**Proteome of uninoculated soybean (Williams 82) leaves grown in aeroponics (rows 1–276 of 7177)**

Wild-type soybean plants of cultivar Williams 82 were grown for two weeks in an aeroponic system misted with a nitrogen-poor nutrient solution, and trifoliate leaves were collected just before the roots were inoculated with the nitrogen-fixing bacterium Bradyrhizobium diazoefficiens. Leaves from several plants were pooled into one sample. This is the baseline for a study of how leaves take part in autoregulation of nodulation, a root-to-shoot feedback loop that limits nodule number and depends on the NARK receptor kinase.

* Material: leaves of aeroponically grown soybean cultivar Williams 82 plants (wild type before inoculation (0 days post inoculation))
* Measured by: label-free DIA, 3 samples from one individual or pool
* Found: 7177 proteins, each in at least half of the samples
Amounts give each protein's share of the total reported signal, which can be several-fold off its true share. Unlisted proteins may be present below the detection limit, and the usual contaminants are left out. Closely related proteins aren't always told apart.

rank,id,protein name,share (ppm)
1,rbcL,Ribulose bisphosphate carboxylase large chain,48000
2,LOC547605,Ribulose bisphosphate carboxylase small subunit,46000
3,GLYMA_07G112000,16 kDa subunit of oxygen evolving system of photosystem II,16000
4,GLYMA_15G261900,Phosphoglycerate kinase,16000
5,RCA11,"Ribulose bisphosphate carboxylase/oxygenase activase, chloroplastic",15000
6,LOC100499794,16 kDa subunit of oxygen evolving system of photosystem II,14000
7,GLYMA_19G106800,Glyceraldehyde-3-phosphate dehydrogenase,12000
8,GLYMA_19G007700,Carbonic anhydrase,11000
9,LOC100499708,Plastocyanin,8600
10,A0A0R0HQQ2,thioredoxin-dependent peroxiredoxin,8000
11,atpA,"ATP synthase subunit alpha, chloroplastic",7200
12,atpB,"ATP synthase subunit beta, chloroplastic",7000
13,LOC100792252,33 kDa subunit of oxygen evolving system of photosystem II,6500
14,CAB3,"Chlorophyll a-b binding protein, chloroplastic",6000
15,LOC100781676,transketolase,5500
16,GLYMA_12G037400,Fructose-bisphosphate aldolase,5300
17,GLYMA_03G050100,Ferritin,5300
18,LOC100785429,Elongation factor 1-alpha,4900
19,LOC100788090,"Sedoheptulose-1,7-bisphosphatase, chloroplastic",4900
20,A5Z2K3,"Photosystem I reaction center subunit II, chloroplastic",4700
21,LOC100785180,"Chlorophyll a-b binding protein, chloroplastic",4600
22,GLYMA_04G193500,Glyceraldehyde-3-phosphate dehydrogenase,4500
23,GLYMA_16G044900,Glyceraldehyde-3-phosphate dehydrogenase,4400
24,I1JJ05,23 kDa subunit of oxygen evolving system of photosystem II,4200
25,RCABETA,"Ribulose bisphosphate carboxylase/oxygenase activase, chloroplastic",4100
26,GLYMA_15G026500,Lipoxygenase,3900
27,GLYMA_02G309500,"Chlorophyll a-b binding protein, chloroplastic",3800
28,H-1,Ferritin,3800
29,LOC100802315,23 kDa subunit of oxygen evolving system of photosystem II,3600
30,GLYMA_10G042000,Uncharacterized protein,3600
31,LOC547643,5-methyltetrahydropteroyltriglutamate--homocysteine S-methyltransferase,3500
32,LOC100798677,Fructose-bisphosphate aldolase,3400
33,GLYMA_18G116900,alanine--glyoxylate transaminase,3400
34,TUFA,"Elongation factor Tu, chloroplastic",3300
35,GLYMA_17G046500,"Peroxiredoxin Q, chloroplastic",3100
36,LOC100819714,Glycine cleavage system P protein,3000
37,LOC100499634,Serine hydroxymethyltransferase,2900
38,CYP2,Peptidyl-prolyl cis-trans isomerase 2,2900
39,LOC100798307,Uncharacterized protein,2800
40,LOC100170730,(S)-2-hydroxy-acid oxidase,2700
41,psbD,Photosystem II D2 protein,2700
42,LOC100305465,Histone H2A,2600
43,VSPA,Stem 28 kDa glycoprotein,2600
44,LOC100807732,Photosystem I reaction center subunit III,2600
45,A0A0R0HEQ3,Histone H2B,2600
46,GLYMA_06G015900,Glyceraldehyde-3-phosphate dehydrogenase,2500
47,LOC100815063,"ATP synthase delta chain, chloroplastic",2500
48,LOC100780873,Glutamine synthetase,2500
49,C6SW43,"Photosystem II 10 kDa polypeptide, chloroplastic",2400
50,I1KU21,Tr-type G domain-containing protein,2400
51,LOC100779904,Histone H4,2400
52,LOC100305932,Ferredoxin,2400
53,psbB,Photosystem II CP47 reaction center protein,2300
54,GLYMA_15G262100,Phosphoglycerate kinase,2200
55,GLYMA_05G157300,Tubulin alpha chain,2200
56,ALDH11A2,NADP-dependent glyceraldehyde-3-phosphate dehydrogenase,2200
57,C6T8R7,"Chlorophyll a-b binding protein, chloroplastic",2100
58,LOC547698,Ferritin,2100
59,LOC100777674,"RuBisCO large subunit-binding protein subunit beta, chloroplastic",2100
60,SFERH-2,Ferritin,2100
61,GLYMA_13G267900,Uncharacterized protein,2100
62,LOC100811084,phosphopyruvate hydratase,2100
63,GLYMA_15G107900,F-ATPase gamma subunit,2000
64,LOC100777515,Phosphoribulokinase,2000
65,GLYMA_04G020300,Plastocyanin,2000
66,LOC100800698,"Stromal 70 kDa heat shock-related protein, chloroplastic",2000
67,I1LL24,"RuBisCO large subunit-binding protein subunit alpha, chloroplastic",2000
68,H4,G.max mRNA from stress-induced gene (H4),2000
69,LOC100789705,ATP synthase subunit beta,1900
70,LOC100787173,alanine transaminase,1900
71,GLYMA_15G038100,Triose-phosphate isomerase,1900
72,LOC100776330,Elongation factor 1-alpha,1900
73,LOC100809241,Aminomethyltransferase,1900
74,psbC,Photosystem II CP43 reaction center protein,1800
75,LOC100793840,"Ferredoxin--NADP reductase, chloroplastic",1800
76,LOC100783307,Glutaredoxin-dependent peroxiredoxin,1800
77,CAB2,"Chlorophyll a-b binding protein 2, chloroplastic",1800
78,LOC100807341,Actin,1700
79,GLYMA_07G115900,Nucleoside diphosphate kinase,1700
80,LOC100797704,Actin,1600
81,LOC548082,Glutamine synthetase,1600
82,atpE,"ATP synthase epsilon chain, chloroplastic",1600
83,LOC732565,alanine--glyoxylate transaminase,1600
84,LOC100799873,fructose-bisphosphatase,1600
85,psbA,Photosystem II protein D1,1600
86,A0A0R0GEJ0,Plant heme peroxidase family profile domain-containing protein,1500
87,LOC100814751,"20 kDa chaperonin, chloroplastic",1500
88,PRO1/PRO2,Profilin-1,1500
89,Mdh1,Malate dehydrogenase,1500
90,LOC100777153,(S)-2-hydroxy-acid oxidase,1500
91,C6T868,"Chlorophyll a-b binding protein, chloroplastic",1500
92,LOC100815330,Cysteine synthase,1500
93,A0A0R0I8Z5,"Chlorophyll a-b binding protein, chloroplastic",1400
94,CAT4,Catalase-4,1400
95,LOC100805960,Elongation factor Tu,1400
96,apx2,L-ascorbate peroxidase,1400
97,GLYMA_10G224200,40S ribosomal protein S18,1400
98,GLYMA_05G152000,Adenosylhomocysteinase,1400
99,GLYMA_03G230000,NAD-dependent epimerase/dehydratase domain-containing protein,1400
100,DRR1,Dirigent protein,1300
101,P93164,Gamma-glutamyl hydrolase,1300
102,LOC100805702,Cysteine proteinase,1300
103,LOC100816596,NAD-dependent epimerase/dehydratase domain-containing protein,1300
104,petA,Cytochrome f,1300
105,LOC100813636,Ferredoxin,1300
106,LOC100795933,Phosphoglycerate kinase,1300
107,GLYMA_11G099300,"50S ribosomal protein L12, chloroplastic",1300
108,A0A0R0IAF2,Glutaredoxin-dependent peroxiredoxin,1300
109,GRP,Glycine-rich RNA-binding protein,1300
110,GLYMA_11G098700,Peptidyl-prolyl cis-trans isomerase,1200
111,GLYMA_06G024100,Tubulin beta chain,1200
112,C6SWA6,Histone H2A,1200
113,LOC100811402,Malate dehydrogenase,1200
114,LOC100817348,"Chlorophyll a-b binding protein, chloroplastic",1200
115,LOC100306036,"Photosystem I reaction center subunit N, chloroplastic",1200
116,I1JCY0,"Chlorophyll a-b binding protein, chloroplastic",1200
117,GLYMA_01G026700,alanine transaminase,1200
118,LOC100814030,Thioredoxin domain-containing protein,1200
119,GLYMA_07G034800,Lipoxygenase,1200
120,LOC100500084,monodehydroascorbate reductase (NADH),1100
121,psaC,Photosystem I iron-sulfur center,1100
122,GLYMA_07G006900,Lipoxygenase,1100
123,LOC100778205,Uncharacterized protein,1100
124,RCAalpha,"Ribulose bisphosphate carboxylase/oxygenase activase, chloroplastic",1100
125,GLYMA_15G052400,"Chlorophyll a-b binding protein, chloroplastic",1100
126,A0A0R0GDM9,"Photosystem II 5 kDa protein, chloroplastic",1100
127,GLYMA_14G176900,14-3-3 domain-containing protein,1100
128,GLYMA_16G165200,"Chlorophyll a-b binding protein, chloroplastic",1100
129,TCTP,Translationally-controlled tumor protein homolog,1100
130,psbE,Cytochrome b559 subunit alpha,1100
131,AKR1,Probable aldo-keto reductase 1,1000
132,PR-10,Stress-induced protein SAM22,1000
133,AIR12,AIR12,1000
134,LOC100788218,ATP-dependent RNA helicase,1000
135,GLYMA_14G189400,Fructose-bisphosphate aldolase,1000
136,LOC100794152,Ubiquitin-like domain-containing protein,1000
137,DHAR4,glutathione dehydrogenase (ascorbate),1000
138,CAT1,Catalase-1/2,1000
139,LOC547640,Peroxisomal hydroxypyruvate reductase,1000
140,GLYMA_05G103600,Peroxidase,990
141,LOC100807126,Phosphoribulokinase,990
142,LOC100805318,Small ribosomal subunit protein uS2,980
143,HSP26-A,Probable glutathione S-transferase,980
144,LOC100786828,Large ribosomal subunit protein uL4 C-terminal domain-containing protein,980
145,psaB,Photosystem I P700 chlorophyll a apoprotein A2,970
146,GLYMA_04G099900,14-3-3 domain-containing protein,970
147,GLYMA_02G302500,Histidine kinase/HSP90-like ATPase domain-containing protein,960
148,GLYMA_07G019900,glyoxylate reductase (NADP(+)),960
149,I1JIE0,Ferritin,960
150,GLYMA_13G293500,FAS1 domain-containing protein,950
151,GLYMA_02G222400,Fructose-bisphosphate aldolase,950
152,GLYMA_13G347800,Lipoxygenase,940
153,LOC100789844,Phytocyanin domain-containing protein,920
154,LOC100799793,Malate dehydrogenase,920
155,LOC100787058,Tubulin alpha chain,920
156,I1JDH6,S5 DRBM domain-containing protein,900
157,LOC100802137,Large ribosomal subunit protein uL2 C-terminal domain-containing protein,900
158,LOC547645,40S ribosomal protein S4,900
159,A0A0R0HE23,Uncharacterized protein,890
160,LOC100786734,Plasma membrane-associated cation-binding protein 1,890
161,TUBB,Tubulin beta chain,880
162,LOC100779355,Phosphoserine aminotransferase,880
163,GLYMA_19G009700,peptidylprolyl isomerase,880
164,LOC100780585,Enoyl reductase (ER) domain-containing protein,870
165,LOC100306416,Histone H3,860
166,LOX1.5,Linoleate 9S-lipoxygenase-4,840
167,LOC100305596,Thioredoxin domain-containing protein,830
168,LOC100789786,"Chlorophyll a-b binding protein, chloroplastic",820
169,LOX1.4,Seed linoleate 9S-lipoxygenase,820
170,LOC100778188,Aminomethyltransferase,820
171,A0A0R0G342,KH type-2 domain-containing protein,820
172,GLYMA_06G084200,Nucleoside phosphorylase domain-containing protein,820
173,GLYMA_19G114500,5-methyltetrahydropteroyltriglutamate--homocysteine S-methyltransferase,820
174,LOC100785606,Enoyl-[acyl-carrier-protein] reductase (NADH),810
175,LOC100808230,Cytosol aminopeptidase domain-containing protein,810
176,I1JY56,Actin,800
177,LOC100790187,Glucose-1-phosphate adenylyltransferase,800
178,LOC100500372,Ferredoxin,790
179,A0A0R4J4A7,Glycine cleavage system H protein,770
180,LOC100793805,Cucumisin,770
181,LOC100796818,Peptidase A1 domain-containing protein,760
182,LOC100500096,Glutaredoxin-dependent peroxiredoxin,750
183,GLYMA_09G022400,Peroxidase,750
184,LOC100799926,Dihydrolipoamide acetyltransferase component of pyruvate dehydrogenase complex,750
185,OAS-TL1,Cysteine synthase,740
186,GLYMA_20G249300,Peptidyl-prolyl cis-trans isomerase,740
187,LOC100810088,Aconitate hydratase,740
188,LOC100500164,Large ribosomal subunit protein uL15/eL18 domain-containing protein,740
189,GLYMA_12G084100,NAD-dependent epimerase/dehydratase domain-containing protein,740
190,GS-2,Glutamine synthetase,720
191,I1LAZ3,Aspartic proteinase,720
192,LOC100811720,Large ribosomal subunit protein uL6 N-terminal domain-containing protein,720
193,LOC100789561,60S ribosomal protein L12,710
194,LOC100797290,F-ATPase gamma subunit,710
195,LOC100815417,Serine hydroxymethyltransferase,710
196,C6SZF4,Iron-binding zinc finger CDGSH type domain-containing protein,710
197,GLYMA_13G169500,peptidylprolyl isomerase,710
198,LOC100305775,Glutathione peroxidase,700
199,LOC100305489,60S ribosomal protein L13,690
200,GLYMA_19G130800,glutamate synthase (ferredoxin),690
201,LOC100527475,Nucleoside diphosphate kinase,690
202,GLYMA_16G089000,1-deoxy-D-xylulose-5-phosphate reductoisomerase,680
203,LOC100780845,PCI domain-containing protein,680
204,GLYMA_06G113200,"Photosystem II 22 kDa protein, chloroplastic",680
205,LOC100813170,40S ribosomal protein S8,680
206,LOC100800820,inositol-3-phosphate synthase,680
207,LOC100812707,Uncharacterized protein,680
208,LOC100793764,Vacuolar proton pump subunit B,670
209,LOC100794623,CRAL-TRIO domain-containing protein,670
210,LOC100798485,"Oxygen-evolving enhancer protein 1, chloroplastic",670
211,C6SVK2,60S ribosomal protein L22-2,660
212,GLYMA_08G363800,14-3-3 domain-containing protein,660
213,GLYMA_01G201000,"50S ribosomal protein L11, chloroplastic",650
214,LOC100777196,Uncharacterized protein,650
215,GLYMA_08G180000,"Chlorophyll a-b binding protein, chloroplastic",650
216,GLYMA_08G150400,Beta-glucosidase,640
217,LOC100784112,Malic enzyme,640
218,LOC100790268,adenylate kinase,640
219,psaA,Photosystem I P700 chlorophyll a apoprotein A1,630
220,C6TJ78,Actin,630
221,GLYMA_05G219400,ER-binding immunoglobulin protein BiP4,630
222,GLYMA_06G194900,"Chlorophyll a-b binding protein, chloroplastic",630
223,GLYMA_11G224600,Cucumisin,620
224,LOC100786021,CBBY-like protein,620
225,LOC100527768,Histone H2A,620
226,LOC100781948,Leucine-rich repeat-containing N-terminal plant-type domain-containing protein,620
227,LOC100797948,ATP synthase subunit beta,620
228,LOC100306181,Uncharacterized protein,620
229,SOMT-9,Caffeoyl-CoA O-methyltransferase,610
230,A0A0R0JJA1,GTP-binding nuclear protein,610
231,GAD,Glutamate decarboxylase,610
232,LOC100805786,transketolase,590
233,GLYMA_16G008900,Uncharacterized protein,590
234,ELF1B,Translation elongation factor EF1B beta/delta subunit guanine nucleotide exchange domain-containing protein,590
235,I1N528,PsbP C-terminal domain-containing protein,590
236,GLYMA_01G132500,Non-specific lipid-transfer protein,590
237,LOC100812768,Inositol methyltransferase,580
238,C6T1C8,PSI subunit V,580
239,LOC100811386,33 kDa subunit of oxygen evolving system of photosystem II,580
240,GLYMA_16G073600,Enoyl reductase (ER) domain-containing protein,580
241,GLYMA_10G245200,Small ribosomal subunit protein eS1,580
242,I1MC32,Histidine kinase/HSP90-like ATPase domain-containing protein,570
243,HrBP1,Harpin binding protein 1,570
244,LOC100817791,ribulose-phosphate 3-epimerase,570
245,GLYMA_15G177800,Cysteine proteinase,570
246,LOC100799721,NAD-dependent epimerase/dehydratase domain-containing protein,570
247,GLYMA_18G057900,NAD-dependent epimerase/dehydratase domain-containing protein,570
248,LOC100807451,"Fructose-1,6-bisphosphatase, cytosolic",570
249,LOC100788043,Dihydrolipoyl dehydrogenase,560
250,LOC100798971,Monocopper oxidase-like protein SKU5,560
251,A0A0R0EHQ4,"6-phosphogluconate dehydrogenase, decarboxylating",560
252,LOC100792750,glycerophosphodiester phosphodiesterase,560
253,LOC100787994,S-adenosylmethionine synthase,550
254,LOC100499895,Developmentally-regulated plasma membrane polypeptide,550
255,GLYMA_20G104000,Thioredoxin domain-containing protein,550
256,GLYMA_08G200200,Acid phosphatase,550
257,LOC100500478,Nucleoside diphosphate kinase,550
258,GLYMA_13G267800,Folate gamma-glutamyl hydrolase,550
259,GLYMA_19G186100,Tonoplast intrinsic protein,550
260,LOC100794855,NAD(P)-binding domain-containing protein,550
261,A0A0R0L1G2,Uncharacterized protein,540
262,LOC100305517,Glutaredoxin domain-containing protein,540
263,LOC100798113,Phosphoglycolate phosphatase,540
264,LOC100792088,Glucose-1-phosphate adenylyltransferase,540
265,C6SVF1,Actin depolymerizing factor 1,530
266,LOC100777627,Translation elongation factor EF1B beta/delta subunit guanine nucleotide exchange domain-containing protein,530
267,LOC100779056,NAD(P)-binding domain-containing protein,530
268,LOC100804076,40S ribosomal protein S6,530
269,LOC100786733,40S ribosomal protein S12,530
270,GLYMA_03G246300,ribose-5-phosphate isomerase,530
271,I1KG02,Methylenetetrahydrofolate reductase,530
272,Q03773,"Glucan endo-1,3-beta-glucosidase",530
273,LOC100818158,BAHD acyltransferase DCR,520
274,LOC100814039,"Heat shock 70 kDa protein, mitochondrial",520
275,LOC100786514,ribulose-phosphate 3-epimerase,520
276,LOC100527385,60S acidic ribosomal protein P3,510

The top of the list is dominated by the photosynthetic machinery: both Rubisco subunits and Rubisco activase, Calvin cycle enzymes such as phosphoglycerate kinase, GAPDH, aldolase, transketolase and sedoheptulose-1,7-bisphosphatase, and the oxygen-evolving, light-harvesting and ATP synthase subunits of the thylakoid. Photorespiratory enzymes (glycolate oxidase, alanine–glyoxylate transaminase, glycine cleavage P protein, serine hydroxymethyltransferase) are also prominent, as expected in a C3 leaf. Ferritin is also among the most abundant proteins, and the vegetative storage glycoprotein VSPA is also fairly abundant. The values are shares of the total protein signal, not absolute amounts. The three replicates are technical repeats of a single pooled sample from several plants, so they show measurement reproducibility and not variation between individual plants.